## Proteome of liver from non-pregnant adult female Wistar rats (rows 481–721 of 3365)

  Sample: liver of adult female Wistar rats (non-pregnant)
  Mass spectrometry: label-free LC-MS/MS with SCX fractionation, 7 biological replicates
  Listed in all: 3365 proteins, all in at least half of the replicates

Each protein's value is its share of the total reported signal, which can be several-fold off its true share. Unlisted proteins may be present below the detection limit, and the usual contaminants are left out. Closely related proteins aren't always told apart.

rank	gene	protein id	description	abundance (%)
481	Msn	O35763	Moesin	0.031
482	Serpina1	P17475	Alpha-1-antiproteinase	0.031
483	Letm1	Q5XIN6	Mitochondrial proton/calcium exchanger protein	0.031
484	A1bg	Q9EPH1	Alpha-1B-glycoprotein	0.031
485	Hoga1	D4A2K1	4-hydroxy-2-oxoglutarate aldolase, mitochondrial	0.031
486	Sec31a	Q9Z2Q1	Protein transport protein Sec31A	0.031
487	Cyp27a1	P17178	Sterol 26-hydroxylase, mitochondrial	0.031
488	Bckdha	P11960	2-oxoisovalerate dehydrogenase subunit alpha, mitochondrial	0.031
489	Gcsh	Q5I0P2	Glycine cleavage system H protein, mitochondrial	0.031
490	Ces2e	G3V7J5	Pyrethroid hydrolase Ces2e	0.03
491	Psma6	P60901	Proteasome subunit alpha type-6	0.03
492	Acot2	O55171	Acyl-coenzyme A thioesterase 2, mitochondrial	0.03
493	Psma5	P34064	Proteasome subunit alpha type-5	0.03
494	Rps5	P24050	Small ribosomal subunit protein uS7	0.03
495	Acsm5	Q6AYT9	Acyl-coenzyme A synthetase ACSM5, mitochondrial	0.03
496	Gbe1	A0A0G2JTB2	1,4-alpha-glucan branching enzyme	0.03
497	Pbld	Q68G31	Phenazine biosynthesis-like domain-containing protein	0.03
498	Fgb	P14480	Fibrinogen beta chain	0.03
499	Hsd17b6	F1LYR5	Hydroxysteroid (17-beta) dehydrogenase 6	0.029
500	Rpl21	P20280	Large ribosomal subunit protein eL21	0.029
501	Gdi1	P50398	Rab GDP dissociation inhibitor alpha	0.029
502	Uggt1	Q9JLA3	UDP-glucose:glycoprotein glucosyltransferase 1	0.029
503	Erp44	Q5VLR5		0.029
504	Cyp51a1	Q64654	Lanosterol 14-alpha demethylase	0.029
505	Glo1	Q6P7Q4	Lactoylglutathione lyase	0.029
506	Gckr	Q07071	Glucokinase regulatory protein	0.028
507	Abca8a	D3ZXD2	ATP-binding cassette, subfamily A (ABC1), member 8a	0.028
508	Fkbp4	Q9QVC8	Peptidyl-prolyl cis-trans isomerase FKBP4	0.028
509	Glyctk	Q0VGK3	Glycerate kinase	0.028
510	Hsd17b13	Q5M875	17-beta-hydroxysteroid dehydrogenase 13	0.028
511	Ech1	Q62651	Delta(3,5)-Delta(2,4)-dienoyl-CoA isomerase, mitochondrial	0.028
512	Hnrnpm	Q62826	Heterogeneous nuclear ribonucleoprotein M	0.028
513	Cyp2d3	P12938	Cytochrome P450 2D3	0.028
514	Adhfe1	Q4QQW3	Hydroxyacid-oxoacid transhydrogenase, mitochondrial	0.028
515	LOC685596	B2RYS2	Cytochrome b-c1 complex subunit 7	0.028
516	Psma7	P48004	Proteasome subunit alpha type-7	0.028
517	Rps17	P04644	Small ribosomal subunit protein eS17	0.028
518	Pdzk1	Q9JJ40	Na(+)/H(+) exchange regulatory cofactor NHE-RF3	0.027
519	Ndufa4	B2RZD6		0.027
520	Gamt	P10868	Guanidinoacetate N-methyltransferase	0.027
521	Rpl27	P61354	Large ribosomal subunit protein eL27	0.027
522	Vat1	Q3MIE4	Synaptic vesicle membrane protein VAT-1 homolog	0.027
523	Gne	O35826	Bifunctional UDP-N-acetylglucosamine 2-epimerase/N-acetylmannosamine kinase	0.027
524	Ctsa	Q6AYS3		0.027
525	Rnh1	P29315	Ribonuclease inhibitor	0.027
526	Cyp2b3	P13107	Cytochrome P450 2B3	0.027
527	Q5U2Q3	Q5U2Q3	Ester hydrolase C11orf54 homolog	0.027
528	Erp29	P52555	Endoplasmic reticulum resident protein 29	0.027
529	Rdx	E9PT65	Radixin	0.027
530	Rpn2	P25235	Dolichyl-diphosphooligosaccharide--protein glycosyltransferase subunit 2	0.027
531	Hint2	D4AB01	Histidine triad nucleotide binding protein 2	0.027
532	Fn1	P04937	Fibronectin	0.027
533	Vdac3	Q9R1Z0	Non-selective voltage-gated ion channel VDAC3	0.027
534	Prodh	F1MAR6	Proline dehydrogenase	0.026
535	Rpl15	P61314	Large ribosomal subunit protein eL15	0.026
536	Cp	P13635	Ceruloplasmin	0.026
537	Mccc2	Q5XIT9	Methylcrotonoyl-CoA carboxylase beta chain, mitochondrial	0.026
538	Psmb1	P18421	Proteasome subunit beta type-1	0.026
539	Anxa3	P14669	Annexin A3	0.026
540	Nampt	Q80Z29	Nicotinamide phosphoribosyltransferase	0.026
541	Gls2	P28492	Glutaminase liver isoform, mitochondrial	0.026
542	Immt	Q3KR86	MICOS complex subunit Mic60	0.026
543	Aadac	Q9QZH8	Arylacetamide deacetylase	0.026
544	Psmc3	Q6P6U2		0.026
545	Abcc2	Q63120	ATP-binding cassette sub-family C member 2	0.026
546	Pccb	Q68FZ8		0.026
547	Trip11	D4ABD7	Thyroid hormone receptor interactor 11	0.025
548	Psip1	Q812D1	PC4 and SFRS1-interacting protein	0.025
549	Ran/Rasl2-9	P62828	GTP-binding nuclear protein Ran	0.025
550	Serpinc1	Q5M7T5	Antithrombin-III	0.025
551	Uqcrfs1	P20788	Cytochrome b-c1 complex subunit Rieske, mitochondrial	0.025
552	Acss2	G3V9U0	Propionate--CoA ligase	0.025
553	Apoa1	P04639	Apolipoprotein A-I	0.025
554	Rpl30	P62890	Large ribosomal subunit protein eL30	0.025
555	Slco1b2	Q9QZX8	Solute carrier organic anion transporter family member 1B2	0.025
556	Lmna	P48679	Prelamin-A/C	0.025
557	Coq8a	Q5BJQ0	Atypical kinase COQ8A, mitochondrial	0.025
558	Ganab	D3ZAN3	Glucosidase II alpha subunit	0.025
559	Abcd3	P16970	ATP-binding cassette sub-family D member 3	0.025
560	Arhgdia	Q5XI73	Rho GDP-dissociation inhibitor 1	0.025
561	Plg	Q01177	Plasminogen	0.024
562	Ldhb	P42123	L-lactate dehydrogenase B chain	0.024
563	Atp5pb	P19511	ATP synthase peripheral stalk subunit b, mitochondrial	0.024
564	Ptbp1	Q00438	Polypyrimidine tract-binding protein 1	0.024
565	Actr3	Q4V7C7	Actin-related protein 3	0.024
566	Taldo1	Q9EQS0	Transaldolase	0.024
567	Rpl8	P62919	Large ribosomal subunit protein uL2	0.024
568	Akr7a3	P38918	Aldo-keto reductase family 7 member A3	0.024
569	Psma1	P18420	Proteasome subunit alpha type-1	0.024
570	Ctsd	P24268	Cathepsin D	0.024
571	Aars1	P50475	Alanine--tRNA ligase, cytoplasmic	0.024
572	A1i3	P14046	Alpha-1-inhibitor 3	0.024
573	Pon2	Q6AXM8	Serum paraoxonase/arylesterase 2	0.024
574	Acaca	P11497	Acetyl-CoA carboxylase 1	0.024
575	Sar1a	Q6AY18	small monomeric GTPase	0.024
576	Fabp5	P55053	Fatty acid-binding protein 5	0.024
577	Ap1b1	P52303	AP-1 complex subunit beta-1	0.024
578	Ehd3	Q8R491	EH domain-containing protein 3	0.024
579	Lrpprc	F1LM33	Leucine-rich PPR motif-containing protein, mitochondrial	0.024
580	Dpp4	P14740	Dipeptidyl peptidase 4	0.024
581	Nadk2	A0A096MKG5	NAD kinase 2, mitochondrial	0.024
582	Copb1	P23514	Coatomer subunit beta	0.024
583	Cs	Q8VHF5	Citrate synthase, mitochondrial	0.023
584	Rpl32	P62912	Large ribosomal subunit protein eL32	0.023
585	Dnaja1	P63036	DnaJ homolog subfamily A member 1	0.023
586	Plec	P30427	Plectin	0.023
587	Pa2g4	Q6AYD3	Proliferation-associated protein 2G4	0.023
588	Sult2a2	P50235	Sulfotransferase 2A2	0.023
589	Ncl	P13383	Nucleolin	0.023
590	Gstp1	P04906	Glutathione S-transferase P	0.023
591	Rps15a	P62246	Small ribosomal subunit protein uS8	0.023
592	Ugt2b34l1	F1LTB8	UDP-glucuronosyltransferase	0.023
593	Hmgb1	P63159	High mobility group protein B1	0.022
594	Ndufv1	Q5XIH3	NADH dehydrogenase [ubiquinone] flavoprotein 1, mitochondrial	0.022
595	Prkcsh	B1WC34	Glucosidase 2 subunit beta	0.022
596	Manf	P0C5H9	Mesencephalic astrocyte-derived neurotrophic factor	0.022
597	Slc25a15	A0A0G2K309	Mitochondrial ornithine transporter 1	0.022
598	Rps23	P62268	Small ribosomal subunit protein uS12	0.022
599	Pdcd6ip	Q9QZA2	Programmed cell death 6-interacting protein	0.022
600	Myl12b	P18666	Myosin regulatory light chain 12B	0.022
601	Ugt2b1	P09875	UDP-glucuronosyltransferase 2B1	0.022
602	Faah	P97612	Fatty-acid amide hydrolase 1	0.022
603	Dhrs4	Q8VID1	Dehydrogenase/reductase SDR family member 4	0.022
604	Iah1	Q711G3	Isoamyl acetate-hydrolyzing esterase 1 homolog	0.022
605	Agmat	Q0D2L3	Guanidino acid hydrolase, mitochondrial	0.022
606	Rab1A	Q6NYB7	Ras-related protein Rab-1A	0.022
607	Tuba4a	Q5XIF6	Tubulin alpha-4A chain	0.022
608	Dnajc3	Q9R0T3	DnaJ homolog subfamily C member 3	0.021
609	Hsph1	Q66HA8	Heat shock protein 105 kDa	0.021
610	Rtcb	Q6AYT3	RNA-splicing ligase RtcB homolog	0.021
611	Vapb	Q9Z269	Vesicle-associated membrane protein-associated protein B	0.021
612	Lifr	O70535	Leukemia inhibitory factor receptor	0.021
613	Grn	P23785	Progranulin	0.021
614	Hsdl2	Q4V8F9	Hydroxysteroid dehydrogenase-like protein 2	0.021
615	Ube2n	Q9EQX9	Ubiquitin-conjugating enzyme E2 N	0.021
616	Ak4	Q9WUS0	Adenylate kinase 4, mitochondrial	0.021
617	Ppp2r1a	Q5XI34	Protein phosphatase 2 scaffold subunit A alpha	0.021
618	Apcs	P23680	Serum amyloid P-component	0.021
619	Naca	B2RYX0	Naca protein	0.021
620	Vim	P31000	Vimentin	0.021
621	Calu	O35783	Calumenin	0.02
622	Acadsb	P70584	Short/branched chain specific acyl-CoA dehydrogenase, mitochondrial	0.02
623	A1cf	Q923K9	APOBEC1 complementation factor	0.02
624	Cyp3a9	P51538	Cytochrome P450 3A9	0.02
625	Psma4	P21670	Proteasome subunit alpha type-4	0.02
626	Capza2	Q3T1K5	F-actin-capping protein subunit alpha-2	0.02
627	Asgr1	P02706	Asialoglycoprotein receptor 1	0.02
628	Rps11	P62282	Small ribosomal subunit protein uS17	0.02
629	Dync1h1	P38650	Cytoplasmic dynein 1 heavy chain 1	0.02
630	Bbox1	Q9QZU7	Gamma-butyrobetaine dioxygenase	0.02
631	Rps10	P63326	Small ribosomal subunit protein eS10	0.02
632	Tubb5	P69897	Tubulin beta-5 chain	0.02
633	Hnrnpab	Q9QX80	Heterogeneous nuclear ribonucleoprotein A/B	0.02
634	Hnrnpc	G3V9R8	Heterogeneous nuclear ribonucleoprotein C	0.02
635	Ddah1	O08557	N(G),N(G)-dimethylarginine dimethylaminohydrolase 1	0.02
636	Actr2	Q5M7U6	Actin-related protein 2	0.02
637	Ppid	Q6DGG0	Peptidyl-prolyl cis-trans isomerase D	0.02
638	Ddx5	Q6AYI1	Probable ATP-dependent RNA helicase DDX5	0.02
639	Hdhd3	B2RYT7		0.02
640	Psmd11	F1LMZ8	26S proteasome non-ATPase regulatory subunit 11	0.02
641	Lrp1	G3V928	Prolow-density lipoprotein receptor-related protein 1	0.02
642	Atic	O35567	Bifunctional purine biosynthesis protein ATIC	0.02
643	Gsr	F1LRE1	glutathione-disulfide reductase	0.02
644	Ak3	P29411	GTP:AMP phosphotransferase AK3, mitochondrial	0.02
645	Eif3b	Q4G061	Eukaryotic translation initiation factor 3 subunit B	0.02
646	Ddx1	Q641Y8	ATP-dependent RNA helicase DDX1	0.02
647	Pcbp2	Q4V8F6	Pcbp2 protein	0.019
648	Ugt2b17	P08542	UDP-glucuronosyltransferase 2B17	0.019
649	Carhsp1	Q9WU49	Calcium-regulated heat stable protein 1	0.019
650	Ap2a2	P18484	AP-2 complex subunit alpha-2	0.019
651	Rps24	P62850	Small ribosomal subunit protein eS24	0.019
652	Ptgr1	P97584	Prostaglandin reductase 1	0.019
653	Rpl27a	P18445	Large ribosomal subunit protein uL15	0.019
654	Phyh	P57093	Phytanoyl-CoA dioxygenase, peroxisomal	0.019
655	Itih4	Q5EBC0	Inter-alpha-trypsin inhibitor heavy chain 4	0.019
656	Ddx39b	Q63413	Spliceosome RNA helicase Ddx39b	0.019
657	Rps20	P60868	Small ribosomal subunit protein uS10	0.019
658	Eif2s3/Eif2s3y	P81795	Eukaryotic translation initiation factor 2 subunit 3, X-linked	0.019
659	Atp2a2	P11507	Sarcoplasmic/endoplasmic reticulum calcium ATPase 2	0.019
660	Timm13	P62076	Mitochondrial import inner membrane translocase subunit Tim13	0.019
661	Ssr1	Q7TPJ0	Translocon-associated protein subunit alpha	0.019
662	Isoc2b	M0RAK2	Isochorismatase domain containing 2b	0.019
663	Matr3	P43244	Matrin-3	0.019
664	Rpl18a	P62718	Large ribosomal subunit protein eL20	0.019
665	C4	P08649	Complement C4	0.019
666	Ifi47	E9PU10	Interferon gamma inducible protein 47	0.019
667	Txnrd1	O89049	Thioredoxin reductase 1, cytoplasmic	0.018
668	Atp5mk	Q9JJW3	ATP synthase F(0) complex subunit k, mitochondrial	0.018
669	Gsta1	P00502	Glutathione S-transferase alpha-1	0.018
670	Tpt1	P63029	Translationally-controlled tumor protein	0.018
671	Tubb2a	P85108	Tubulin beta-2A chain	0.018
672	Slc25a12	F1LX07	Electrogenic aspartate/glutamate antiporter SLC25A12, mitochondrial	0.018
673	Cmbl	Q7TP52	Carboxymethylenebutenolidase homolog	0.018
674	Rps28	P62859	Small ribosomal subunit protein eS28	0.018
675	Napa	P54921	Alpha-soluble NSF attachment protein	0.018
676	Kmo	O88867	Kynurenine 3-monooxygenase	0.018
677	Nln	P42676	Neurolysin, mitochondrial	0.018
678	Cap1	Q08163	Adenylyl cyclase-associated protein 1	0.018
679	Apmap	Q7TP48	Adipocyte plasma membrane-associated protein	0.018
680	Mt-co2	P00406	Cytochrome c oxidase subunit 2	0.018
681	Rab7a	P09527	Ras-related protein Rab-7a	0.018
682	Psme2	Q63798	Proteasome activator complex subunit 2	0.018
683	Gcat	A0A0G2K2Q2	Glycine C-acetyltransferase	0.018
684	Pdha1	F7FKI5	Pyruvate dehydrogenase E1 component subunit alpha	0.018
685	Sec24d	G3V9S9	SEC24 homolog D, COPII coat complex component	0.018
686	Rpl26	P12749	Large ribosomal subunit protein uL24	0.018
687	Yars1	Q4KM49	Tyrosine--tRNA ligase, cytoplasmic	0.018
688	Copg1	Q4AEF8	Coatomer subunit gamma-1	0.017
689	Sult1c2a	Q9WUW9	Sulfotransferase 1C2A	0.017
690	Cox7a2	P35171	Cytochrome c oxidase subunit 7A2, mitochondrial	0.017
691	Cyc1	D3ZFQ8	Cytochrome c-1	0.017
692	Cox6c2	P11951	Cytochrome c oxidase subunit 6C-2	0.017
693	Dhfr	Q920D2	Dihydrofolate reductase	0.017
694	St13	P50503	Hsc70-interacting protein	0.017
695	Hsd17b11	Q6AYS8	Estradiol 17-beta-dehydrogenase 11	0.017
696	Agxt	P09139	Alanine--glyoxylate aminotransferase	0.017
697	Dpp3	O55096	Dipeptidyl peptidase 3	0.017
698	Nans	B1WC26	N-acetylneuraminate-9-phosphate synthase	0.017
699	Pgls	P85971	6-phosphogluconolactonase	0.017
700	Sec23a	B5DFC3	Protein transport protein SEC23	0.017
701	Atp11c	D3ZFC5	Phospholipid-transporting ATPase	0.017
702	Ctsc	P80067	Dipeptidyl peptidase 1	0.017
703	Slc25a22	A0A0G2K5L2	Mitochondrial glutamate carrier 1	0.017
704	Uso1	P41542	General vesicular transport factor p115	0.017
705	Npm1	P13084	Nucleophosmin	0.017
706	C1qbp	O35796	Complement component 1 Q subcomponent-binding protein, mitochondrial	0.017
707	Cndp2	Q6Q0N1	Cytosolic non-specific dipeptidase	0.017
708	Amt	M0R9I6	Aminomethyltransferase	0.017
709	Fkbp2	D3ZZR9	Peptidyl-prolyl cis-trans isomerase	0.017
710	Reep6	Q5XI60	Receptor expression-enhancing protein 6	0.017
711	Rars1	P40329	Arginine--tRNA ligase, cytoplasmic	0.017
712	Akr1e2	Q5U1Y4	1,5-anhydro-D-fructose reductase	0.017
713	Ephx2	Q5RKK3	Bifunctional epoxide hydrolase 2	0.017
714	Fdxr	P56522	NADPH:adrenodoxin oxidoreductase, mitochondrial	0.016
715	Psmc6	G3V6W6	26S proteasome regulatory subunit 10B	0.016
716	Tmed10	Q63584	Transmembrane emp24 domain-containing protein 10	0.016
717	Iars2	A0A0G2K261	Isoleucine--tRNA ligase, mitochondrial	0.016
718	Fau	P62864	Small ribosomal subunit protein eS30	0.016
719	Txnl1	Q920J4	Thioredoxin-like protein 1	0.016
720	Psmc2	Q63347	26S proteasome regulatory subunit 7	0.016
721	Mpc2	P38718	Mitochondrial pyruvate carrier 2	0.016